**Arabidopsis thaliana At5g44550 (CASP-like protein 1B1) [Q9FI10]**

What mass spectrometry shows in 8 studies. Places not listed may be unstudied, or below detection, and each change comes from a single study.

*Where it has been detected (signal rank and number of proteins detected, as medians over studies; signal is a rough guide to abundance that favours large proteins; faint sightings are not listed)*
- root — no. 1000 of 7100 (4 studies, 620 to 1500)

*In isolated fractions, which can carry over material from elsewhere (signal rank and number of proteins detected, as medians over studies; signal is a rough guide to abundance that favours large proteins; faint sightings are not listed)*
- root, plasma membrane — no. 640 of 4800 (1 study)

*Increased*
- 8-day-old dark-grown seedlings of Arabidopsis thaliana; lon1-1 mutant vs wild type Col-0: 3× (n=3)
- Arabidopsis thaliana Col-0 plants; nitrogen starvation vs control with nitrogen: 11× (n=4)
- Arabidopsis thaliana plants; nitrogen starvation vs control with nitrogen, in atg7 knockout: quantified only in atg7 N starvation (n=4)

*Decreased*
- 12-day-old Arabidopsis thaliana seedlings; snap33-1 mutant vs wild type: 1.9× (n=3)
- Arabidopsis thaliana plants; nitrogen starvation vs control with nitrogen, in atg8 nine-gene mutant: 1.8× (n=4)